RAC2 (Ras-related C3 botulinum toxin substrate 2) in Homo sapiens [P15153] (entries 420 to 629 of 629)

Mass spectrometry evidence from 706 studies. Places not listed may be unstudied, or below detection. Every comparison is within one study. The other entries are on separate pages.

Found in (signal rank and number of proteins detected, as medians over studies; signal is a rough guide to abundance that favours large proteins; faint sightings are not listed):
HaCaT cells (Homo sapiens with Human alphaherpesvirus 1) [rank 4000 of 5800 (1 study)]
MRC-5 cells [rank 4100 of 5900 (1 study)]
RC-K8 cells [rank 4800 of 7800 (1 study)]
kidney tubulointerstitium [rank 4500 of 6800 (1 study)]
LS180 cells [rank 5800 of 11000 (1 study)]
LM2 cells [rank 4800 of 7400 (1 study)]
synovial membrane [rank 4700 of 7000 (1 study)]
NALM-6 cells [rank 5100 of 8100 (1 study)]
mesangial cells [rank 4700 of 6800 (1 study)]
gastric cancer cell lines [rank 5000 of 7500 (1 study)]
lentoid bodies [rank 5700 of 8700 (1 study)]
foreskin fibroblasts [rank 6000 of 8800 (1 study)]
kidney tubular epithelial cells [rank 6300 of 9200 (1 study)]
SK-MEL-28 cells [rank 7300 of 11000 (1 study)]
1321N1 cells [rank 7500 of 11000 (1 study)]

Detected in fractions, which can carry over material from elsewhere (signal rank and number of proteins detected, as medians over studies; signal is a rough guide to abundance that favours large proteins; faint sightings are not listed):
C91/PL cells, virions (Homo sapiens with Human T-lymphotropic virus 1) [rank 44 of 2100 (1 study)]
apoptotic bodies, extracellular vesicles [rank 52 of 2200 (1 study)]
KOPN-8 cells, cell surface [rank 56 of 2100 (1 study)]
KE-37 cells, centrosomes [rank 79 of 3000 (1 study)]
MM.1S cells, cell surface [rank 79 of 2900 (1 study)]
PLB-985 cells, extracellular vesicles (Homo sapiens with Aspergillus fumigatus) [rank 60 of 1500 (1 study)]
PLB-985 cells, extracellular vesicles [rank 60 of 1500 (1 study)]
regulatory T cells, extracellular vesicles [rank 50 of 840 (1 study)]
myeloma plasma cells, cell surface [rank 78 of 2000 (1 study)]
CD4+ T cells, extracellular vesicles [rank 55 of 1000 (1 study)]
natural killer cells, extracellular vesicles [rank 46 of 700 (1 study)]
neutrophils, cytosol [rank 58 of 980 (2 studies, 47 to 68)]
A3.01 cells, extracellular vesicles [rank 53 of 770 (1 study)]
BEL-1 cells, cell surface [rank 98 of 2300 (1 study)]
THP-1 macrophages, lipid droplets [rank 82 of 1600 (1 study)]
CD8+ T cells, extracellular vesicles [rank 57 of 580 (1 study)]
MDA-MB-231 cells, nucleus [rank 180 of 4600 (1 study)]
DOK cells, migrasomes [rank 120 of 2300 (1 study)]
wound fluid, peptide fraction (<30 kDa filtrate) [rank 80 of 840 (1 study)]
MDA-MB-231 cells, cytosol [rank 180 of 4200 (1 study)]
umbilical vein endothelial cells, mitochondria [rank 150 of 2900 (1 study)]
CD138+ myeloma plasma cells, cell surface [rank 67 of 510 (1 study)]
umbilical vein endothelial cells, mitochondria (Homo sapiens with Acinetobacter baumannii) [rank 150 of 2600 (1 study)]
EBV B lymphoblastoid cells, cell surface [rank 160 of 2700 (1 study)]
MDA-MB-231 cells, extracellular vesicles [rank 140 of 1800 (4 studies, 120 to 320)]
T cells, extracellular vesicles [rank 76 of 560 (1 study)]
TOM-1 cells, cell surface [rank 170 of 2300 (1 study)]
nasal epithelial cells, mucus [rank 220 of 4000 (1 study)]
SU-DHL-5 cells, chromatin [rank 220 of 3400 (1 study)]
BV-173 cells, cell surface [rank 200 of 2500 (1 study)]
bronchial epithelial cells, mucus [rank 260 of 4000 (1 study)]
SEM cells, cell surface [rank 200 of 2400 (1 study)]
REH cells, cell surface [rank 200 of 2300 (1 study)]
saliva, extracellular vesicles [rank 130 of 900 (2 studies, 110 to 160)]
THP-1 cells, culture medium [rank 200 of 2000 (1 study)]
RPMI 8226 cells, cell surface [rank 240 of 2900 (2 studies, 220 to 260)]
MDA-MB-231 cells, membranes [rank 300 of 4300 (1 study)]
MDA-MB-231 cells, exosomes [rank 100 of 530 (1 study)]
HL-60 cells, SMA-resistant membranes [rank 170 of 1400 (1 study)]
circulating angiogenic cells, culture medium [rank 160 of 1100 (1 study)]
MOLM-14 cells, extracellular vesicles [rank 260 of 2800 (1 study)]
ARH-77 cells, cell surface [rank 240 of 2500 (1 study)]
AMO-1 cells, cell surface [rank 250 of 2600 (3 studies, 230 to 340)]
N/TERT keratinocytes, cell surface [rank 270 of 2800 (1 study)]
platelets, extracellular vesicles [rank 160 of 810 (1 study)]
Jurkat cells, SMA-resistant membranes [rank 220 of 1500 (1 study)]
bone marrow, extracellular vesicles [rank 180 of 950 (1 study)]
SUP-B15 cells, cell surface [rank 290 of 2300 (1 study)]
monocyte-derived macrophages, culture medium [rank 210 of 930 (1 study)]
blood plasma, depleted of abundant proteins [rank 450 of 3500 (2 studies, 420 to 480)]
RS4;11 cells, cell surface [rank 390 of 2600 (1 study)]
cardiac progenitor cells, extracellular vesicles [rank 250 of 1100 (1 study)]
Jurkat cells, extracellular vesicles [rank 530 of 4100 (2 studies, 170 to 890)]
L363 cells, cell surface [rank 460 of 3000 (1 study)]
blood plasma, extracellular vesicles [rank 280 of 1100 (4 studies, 110 to 620)]
ascites, extracellular vesicles [rank 350 of 1600 (2 studies, 350 to 360)]
IMR-90 cells, insoluble fraction [rank 750 of 7300 (1 study)]
P493-6 cells, membranes [rank 480 of 2700 (1 study)]
lung, extracellular vesicles [rank 400 of 1800 (1 study)]
MRC-5 cells, membranes [rank 510 of 2800 (1 study)]
liver, RIPA-soluble fraction [rank 460 of 2200 (1 study)]
amniotic fluid, extracellular vesicles [rank 580 of 3400 (1 study)]
MOLM-13 cells, mitochondria [rank 470 of 2100 (1 study)]
BLaER1 cells, chromatin [rank 740 of 4800 (1 study)]
vascular smooth muscle cells, extracellular vesicles [rank 700 of 3900 (1 study)]
KG-1a cells, SMA-resistant membranes [rank 590 of 2700 (1 study)]
brain microvascular endothelial cells, extracellular vesicles [rank 620 of 2900 (1 study)]
NCI-H358 cells in decellularized lung scaffold, extracellular matrix extract (Homo sapiens with Rattus norvegicus) [rank 640 of 3000 (1 study)]
HUVEC, extracellular matrix deposit [rank 500 of 1700 (1 study)]
plasma cells, cell surface [rank 720 of 3500 (1 study)]
ARPE-19 cells, extracellular vesicles [rank 510 of 1700 (1 study)]
ARPE-19 cells, late endosomes [rank 610 of 2400 (1 study)]
IMR-90 cells, soluble fraction [rank 1100 of 7100 (1 study)]
lung, soluble fraction [rank 640 of 2300 (1 study)]
induced pluripotent stem cells, mitochondria-enriched membranes [rank 800 of 3300 (1 study)]
16HBE14o- cells, microvesicles [rank 870 of 3800 (1 study)]
SHEP21N cells, membranes [rank 900 of 3200 (1 study)]
PC-3 cells, extracellular vesicles [rank 1000 of 3600 (1 study)]
iPSC-derived cardiac fibroblast matrix, decellularized extracellular matrix [rank 1500 of 5700 (1 study)]

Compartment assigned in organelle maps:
cytosol [SGBS preadipocytes]

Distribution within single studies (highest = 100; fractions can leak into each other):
haematopoietic and lymphoid cancer cell lines 100, upper aerodigestive tract cancer cell lines 34, pleura cancer cell lines 33, thyroid cancer cells 25, down to soft tissue cancer cell lines 4
HCC70 cells 100, HCC1569 cells 92, HCC1954 cells 78, HCC1937 cells 48, down to MCF7 cells 20
HCC1143 cells 100, SUM149PT cells 68, BT-20 cells 43, HCC38 cells 41, down to MDA-MB-157 cells 12
MDA-MB-231 cells 100, MDA-MB-468 cells 67, HCC1937 cells 29, HCC2157 cells 23, down to SUM185PE cells 11
Kupffer cells 100, liver sinusoidal endothelial cells 23, hepatic stellate cells 15, hepatocytes 8
KOPN-8 cells cell surface 100, BEL-1 cells cell surface 56, TOM-1 cells cell surface 39, EBV B lymphoblastoid cells cell surface 34, down to RS4;11 cells cell surface 12
HL-60 cells 100, PL-21 cells 97, ML-2 cells 95, EOL-1 cells 93, down to SIG-M5 cells 41
RPMI-7951 cells 100, SK-MEL-1 cells 33, G-361 cells 11
SU.86.86 cells 100, KYSE-270 cells 2, TT cells 1
Jurkat cells 100, CAL-33 cells 49, SK-N-AS cells 48, HEK293T cells 22
stromal vascular fraction 100
SNU-387 cells 100, HuH-6 cells 8, SNU-182 cells 7, PH5CH hepatocytes 5, down to Hep3B cells 1
Jurkat cells 100, LPS141 cells 28, K562 cells 25, NCI-H1975 cells 21, down to SK-MEL-2 cells 1
SW1990 cells 100, Panc 10.05 cells 35, HPAC cells 14
Jurkat cells 100, K562 cells 1, U2OS cells 1, HEK293 cells 1, down to MCF7 cells 1
SNU-387 cells 100, PH5CH-LTm cells 9, Huh-6 cells 8, SNU-182 cells 7, down to Hep3B cells 1
NCI-H1975 cells culture medium 100, NCI-H1437 cells culture medium 43
GIN28 cells 100, GIN31 cells 82, GIN8 cells 64, astrocytes 11
GIN31 cells membranes 100, GIN28 cells membranes 93, GIN8 cells membranes 72, astrocytes membranes 5
gastric tumor tissue immune cells 100, gastric tumor stroma 14, gastric tumor tissue 5
NOMO-1 cells 100, MOLM-16 cells 70, K562 cells 12
MDA-MB-231 cells 100, MCF10A cells 27, BT-549 cells 1

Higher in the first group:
doxycycline-induced EWSR1-FLI1 knockdown vs untreated [human A673 Ewing sarcoma cells with doxycycline-inducible EWSR1-FLI1 shRNA]: 1.9-fold (n=3)
term vs second trimester gestation [extracellular vesicles isolated from human amniotic fluid]: 2.7-fold (n=6)
Crohn's disease affected area vs control [ascending colon biopsies from pediatric patients]: 1.7-fold (n=32)
Crohn's disease affected area vs non-affected area [ascending colon biopsies from pediatric patients]: 1.6-fold (n=32)
triple-negative breast tumor vs matched adjacent non-tumor tissue [surgically resected breast tissue from patients with triple-negative breast cancer]: 2.3-fold (n=9)
ERRα shRNA knockdown vs control shRNA [human Caki-1 clear cell renal carcinoma cells]: 1.6-fold (n=3)
hESC-macrophage engraftment vs no macrophages, day 3 [engineered cardiac microtissues from human embryonic stem cell-derived cardiomyocytes and fibroblasts]: 4.5-fold (n=7)
TWS119 (7 µmol/L) vs DMSO [chronically stimulated human primary CD8+ T cells expanded in culture]: 1.7-fold (n=3)
colon tumour vs non-tumour mucosa [extracellular vesicles isolated from the interstitium of human colon tissue]: 1.5-fold (n=10)
90 days of differentiation vs undifferentiated stem cells [human neocortex-derived neuroepithelial stem cell cultures]: 4.3-fold (n=3)
UVA irradiation (7 days) vs unirradiated [primary normal human epidermal keratinocytes (NHEK) expanded in culture]: 1.5-fold (n=3)
doxycycline-induced EWSR1-FLI1 knockdown vs untreated [human EW-22 Ewing sarcoma cells with doxycycline-inducible EWSR1-FLI1 shRNA]: 1.7-fold (n=3)
MG132 (from 2 h after infection) vs no MG132, in vaccinia virus infection at 12 h [human HFFF-TERT fibroblasts]: 1.4-fold (n=3)
day 7 vs day 0 of differentiation [human imBMEP-A immortalized bone marrow erythroid progenitor cells]: 2.9-fold (n=8)
day 1 vs day 0 of neuronal differentiation [H9 human embryonic stem cells differentiating into induced neurons by NGN2 induction]: 1.8-fold (n=2)
day 2 vs day 0 of neuronal differentiation [H9 human embryonic stem cells differentiating into induced neurons by NGN2 induction]: 3.2-fold (n=2)
day 6 vs day 0 of neuronal differentiation [H9 human embryonic stem cells differentiating into induced neurons by NGN2 induction]: 1.3-fold (n=2)
aneurysm tissue without thrombus vs control aorta [infrarenal abdominal aorta tissue from human adults]: 19-fold (n=5)
Crohn's disease vs healthy control [intestinal biopsies (ileum or colon) from newly diagnosed, treatment-naive patients and healthy controls]: 2.1-fold (n=67)
day 17 of differentiation vs day 0 [human induced pluripotent stem cells differentiated into keratinocytes in culture]: 1.5-fold (n=5)
PMA vs untreated, in SNORD91A-inactivated cells [human K562 cells with SNORD91A gene inactivated]: 1.8-fold (n=4)
lymphocyte-rich hepatocellular carcinoma vs adjacent normal tissue [formalin-fixed paraffin-embedded liver tissue from patients with hepatocellular carcinoma]: 1.7-fold (n=13)
severe alcohol-related hepatitis vs healthy liver [RIPA-insoluble protein fraction of human liver tissue]: 2.2-fold (n=11)
lung adenocarcinoma vs matched adjacent normal lung [surgically resected lung tissue from lung adenocarcinoma patients]: 1.5-fold (n=22)
CL1-5 cell line vs CL1-0 cell line [membrane proteins from human lung adenocarcinoma cell lines]: quantified only in CL1-5 (n=3)
TGF-β1 (10 days) vs untreated [human MCF10A cells]: 1.5-fold (n=2)
palbociclib (7 days) vs DMSO, in serum-containing medium [human MDA-MB-231 breast cancer cells]: 1.6-fold (n=2)
palbociclib (7 days) vs DMSO, serum-free medium for the last 24 h [human MDA-MB-231 breast cancer cells]: 1.5-fold (n=3)
palbociclib (7 days) vs DMSO [serum-free culture medium of human MDA-MB-231 breast cancer cells]: 1.4-fold (n=3)
MDA-MB-231 triple-negative breast cancer cells vs non-tumorigenic MCF-10A cells [human MDA-MB-231 breast cancer cells vs human MCF-10A breast epithelial cells]: 3.5-fold (n=9)
CAF-induced MDSC vs immature dendritic cells [monocyte-derived myeloid cells from healthy human blood donors]: 1.8-fold (n=3)
acinar cell carcinoma vs normal [formalin-fixed paraffin-embedded pancreas tissue from people]: 2-fold (n=9)
pancreatoblastoma vs normal [formalin-fixed paraffin-embedded pancreas tissue from people]: 1.7-fold (n=9)
pancreatic ductal adenocarcinoma vs normal [formalin-fixed paraffin-embedded pancreas tissue from people]: 3.1-fold (n=9)
PC3 prostate cancer cells vs benign RWPE-1 cells, both in MEM [human PC3 prostate cancer cells vs human RWPE-1 benign prostate epithelial cells]: 6.1-fold (n=3)
doxycycline-induced EWSR1-FLI1 knockdown vs untreated [human RD-ES Ewing sarcoma cells with doxycycline-inducible EWSR1-FLI1 shRNA]: 1.7-fold (n=3)
doxycycline-induced EWSR1-FLI1 knockdown vs untreated [human RH-1 Ewing sarcoma cells with doxycycline-inducible EWSR1-FLI1 shRNA]: 2.6-fold (n=3)
skin incision vs contralateral non-incised skin [skin biopsies of human volunteers]: 2-fold (n=21)
7 days after wounding vs 1 day after wounding [full-thickness skin biopsies from leg wounds of healthy older adults]: 1.9-fold (n=14)
500 nM decitabine vs untreated [human SKOV3-IP1 ovarian cancer cells]: quantified only in decitabine (n=3)
periprosthetic joint infection vs non-infectious arthroplasty failure [sonicate fluid from arthroplasty components removed at revision surgery from people]: 5.3-fold (n=24)
SW620 vs SW480 cells [human SW620 colorectal adenocarcinoma cells vs human SW480 colorectal adenocarcinoma cells]: 1.4-fold (n=3)
GPX1 shRNA knockdown vs non-targeting control shRNA [human T-5H-FC#1 myxoid liposarcoma model cells transduced with lentiviral shRNA, grown as adherent monolayer cultures]: 1.6-fold (n=3)
type B3 thymoma vs type A thymoma [human thymus tissue]: 5-fold (n=5)
reconditioning with whole blood vs decellularized [tissue-engineered human veins]: 1.8-fold (n=15)

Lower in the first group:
22Rv1 prostate cancer cells vs benign RWPE-1 cells, both in MEM [human 22Rv1 prostate cancer cells vs human RWPE-1 benign prostate epithelial cells]: 2.3-fold (n=3)
BT-549 triple-negative breast cancer cells vs non-tumorigenic MCF-10A cells [human BT-549 breast cancer cells vs human MCF-10A breast epithelial cells]: 30-fold (n=9)
doxycycline-induced EWSR1-ERG knockdown vs untreated [human CHLA-25 Ewing sarcoma cells with doxycycline-inducible EWSR1-ERG shRNA]: 1.7-fold (n=3)
96 h after BCR stimulation vs before stimulation [primary chronic lymphocytic leukemia B cells from peripheral blood of patients, cultured ex vivo]: 1.5-fold (n=6)
Torin vs DMSO [cultured human cells (FamC set)]: 1.4-fold (n=4)
TM9SF2 knockdown vs non-targeting shRNA control [human H460 lung cancer cells]: 1.9-fold (n=3)
gefitinib-resistant HCC827/GR vs parental HCC827 [human HCC827 lung adenocarcinoma cells]: 2.2-fold (n=3)
0.2 mM CoCl2 (24 h) vs untreated [human HEK293T cells]: 1.9-fold (n=3)
vaccinia virus infection (18 h) vs mock [human HFFF-TERT fibroblasts, cell-surface glycoprotein enrichment]: 2.3-fold (n=2)
miR-940 overexpression vs control pre-miR transfection [human HT-1080 fibrosarcoma cells]: 2-fold (n=4)
10 µM DUBTAC A1 (48 h) vs DMSO [human Huh7 cells]: 1.5-fold (n=3)
day 12 vs day 0 of neuronal differentiation [H9 human embryonic stem cells differentiating into induced neurons by NGN2 induction]: 1.7-fold (n=2)
iPSC 201B7 vs parental dermal fibroblasts [human induced pluripotent stem cells 201B7 vs human dermal fibroblasts HDF1388 in culture]: 2.3-fold (n=3)
day 7 of neuronal differentiation vs undifferentiated iPSCs [human KOLF2.1J iPSCs differentiated into neurons in culture]: 2-fold (n=5)
apical-out suspension culture vs Matrigel culture, both in differentiation medium for 6 days [human jejunal enteroids derived from adult stem cells]: 1.9-fold (n=4)
hepatocellular carcinoma vs intrahepatic cholangiocarcinoma on normal liver [fresh-frozen tumour tissue from patients with liver or bile duct cancers]: 3.5-fold (n=6)
LNCaP prostate cancer cells vs benign RWPE-1 cells, both in MEM [human LNCaP prostate cancer cells vs human RWPE-1 benign prostate epithelial cells]: quantified only in RWPE-1 MEM (n=3)
TGF-β1 vs untreated [human LX-2 hepatic stellate cell line lysates]: 1.5-fold (n=6)
TGF-β1 vs untreated [conditioned medium of human LX-2 hepatic stellate cell line]: 1.7-fold (n=4)
IGF1 supplementation vs none, day 3 of differentiation [primary human myotubes differentiated in culture from skeletal muscle myoblasts in serum-free medium]: 1.5-fold (n=4)
IGF1 supplementation vs none, day 5 of differentiation [primary human myotubes differentiated in culture from skeletal muscle myoblasts in serum-free medium]: 2.1-fold (n=4)
day 10 vs day 1 of differentiation, without IGF1 [primary human myotubes differentiated in culture from skeletal muscle myoblasts in serum-free medium]: 6.3-fold (n=4)
long-term zinc treatment vs untreated [human PC-3 prostate cancer cells]: 5.2-fold (n=3)
KSFM vs MEM culture medium in RWPE-1 cells [human RWPE-1 benign prostate epithelial cells]: 1.7-fold (n=3)
Sjögren's disease vs healthy controls [saliva of adult women]: 4.8-fold (n=19)
chronic vs acute stimulation at day 6 [in vitro stimulated primary human T cells]: 2.3-fold (n=3)
chronic vs acute stimulation at day 8 [in vitro stimulated primary human T cells]: 3.2-fold (n=3)
Sertoli cell only syndrome vs obstructive azoospermia with normal spermatogenesis [formalin-fixed paraffin-embedded testis biopsies from men with azoospermia]: 17-fold (n=9)

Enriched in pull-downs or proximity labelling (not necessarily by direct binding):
C15TeOPP probe vs FPP control [streptavidin pull-downs of OSTAC-biotinylated proteins from human AML-3 leukemia cells]: 4.4-fold (n=3)
anti-phospho-STAT3 (Y705) pull-down vs IgG control pull-down, scrambled siRNA [pull-downs from human primary CD4+ T cells differentiated in culture into Th17 cells]: 6.4-fold (n=4)

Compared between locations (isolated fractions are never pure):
blood outgrowth endothelial cells vs umbilical vein endothelial cells, both untreated [Homo sapiens]: 2.5-fold higher (n=3)
immune-enriched vs tumor-enriched cellular neighborhood [archival FFPE triple-negative breast cancer tissue, laser-microdissected cellular neighborhoods]: 3.9-fold higher (n=4)
P1 subpopulation vs unfractionated bulk sEVs [Homo sapiens cardiac progenitor cells extracellular vesicles]: 3.3-fold higher (n=4)
P3 subpopulation vs unfractionated bulk sEVs [Homo sapiens cardiac progenitor cells extracellular vesicles]: 2-fold lower (n=4)
P1 vs P2 subpopulation [small extracellular vesicles from human cardiac progenitor cell cultures, SEC-separated]: 5.5-fold higher (n=4)
nucleus vs cytosol, resting cells [Homo sapiens CD4+ T cells]: 3.4-fold lower (n=3)
membrane/organelle fraction vs cytosol, resting cells [Homo sapiens CD4+ T cells]: 2.5-fold lower (n=3)
tumor cell regions vs cancer-associated fibroblast regions [Homo sapiens]: 2.9-fold lower (n=3)
immortalized HCMEC/D3 cells vs primary HBMVEC [Homo sapiens]: 3-fold lower (n=3)
hepatic stellate cells vs hepatocytes [Homo sapiens]: 2-fold higher (n=3)
HepG2 cells vs PH5CH hepatocytes [Homo sapiens]: 22-fold lower (n=3)
liver sinusoidal endothelial cells vs hepatocytes [Homo sapiens]: 2.3-fold higher (n=3)
low-density vs normal-density neutrophils, both from G-CSF-treated donors [Homo sapiens]: 1.5-fold lower (n=6)
low-density vs normal-density neutrophils, both after surgery [Homo sapiens]: 2-fold lower (n=4)
stroma vs tumor epithelium [Homo sapiens]: 1.9-fold higher (n=15)
RS4;11 B-ALL cells vs EBV B lymphoblastoid cells [Homo sapiens cell surface]: 2.8-fold lower (n=3)
SCC-25 cells vs HSC-6 cells [Homo sapiens]: 6.6-fold higher (n=3)
extracellular vesicles vs whole cell lysate [Homo sapiens trophectoderm stem cells]: 3-fold higher (n=6)